srl, Sarcalumenin, Danio rerio

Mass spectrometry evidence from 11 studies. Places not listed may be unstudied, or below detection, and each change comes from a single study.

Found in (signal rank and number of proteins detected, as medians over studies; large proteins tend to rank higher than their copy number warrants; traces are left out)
- atrium	#65 of 5300 (1 study)
- larval trunk	#85 of 5700 (1 study)
- ventricle	#100 of 5000 (1 study)
- larva	#87 of 1300 (1 study)
- heart	#110 of 1200 (1 study)
- heart atrium	#120 of 830 (1 study)
- heart ventricle	#93 of 440 (1 study)
- embryo	#260 of 1000 (2 studies, 260 to 270)
- eye	#590 of 1700 (2 studies, 380 to 790)

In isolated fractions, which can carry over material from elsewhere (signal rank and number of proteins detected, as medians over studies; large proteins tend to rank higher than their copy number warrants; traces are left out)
- skeletal muscle, mitochondria	#69 of 1100 (1 study)
- heart ventricle, half-decellularized extracellular matrix	#99 of 370 (1 study)